Title: TPR (Nucleoprotein TPR), Felis catus [A0A337RXS4]

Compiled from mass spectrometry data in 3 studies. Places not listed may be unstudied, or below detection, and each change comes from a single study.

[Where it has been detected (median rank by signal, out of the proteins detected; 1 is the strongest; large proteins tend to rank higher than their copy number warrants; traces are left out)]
renal medulla — #810 of 2400 (1 study)
renal cortex — #860 of 2600 (1 study)
oocytes — #1000 of 3200 (1 study)
skeletal muscle — #1000 of 2100 (1 study)